atpD ATP synthase subunit beta in Zymomonas mobilis

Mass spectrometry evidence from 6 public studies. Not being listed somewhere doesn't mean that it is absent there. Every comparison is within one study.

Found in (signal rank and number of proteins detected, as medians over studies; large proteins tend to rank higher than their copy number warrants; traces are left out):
  cultured cells; rank 13 of 1500 (6 studies, 8 to 17)

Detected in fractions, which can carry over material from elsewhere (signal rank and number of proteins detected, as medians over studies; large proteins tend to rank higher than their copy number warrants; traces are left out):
  cultured cells, culture medium; rank 26 of 1200 (1 study)

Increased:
  Zymomonas mobilis ZM4 cultures grown anaerobically; 100% hydrolysate vs minimal medium: 2-fold (n=3)

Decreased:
  extracellular fraction (culture supernatant) of Zymomonas mobilis ZM4 expressing Caulobacter crescentus glycosyl hydrolase GH3; sucrose-adapted growth vs glucose growth: 1.7-fold (n=3)
  Zymomonas mobilis ZM4 cells grown in rich medium with glucose; aerobic vs anaerobic growth, rich medium, growth phase: 1.7-fold (n=3)
  Zymomonas mobilis ZM4 cells grown in rich medium with glucose; aerobic vs anaerobic growth, rich medium, stationary phase: 1.6-fold (n=3)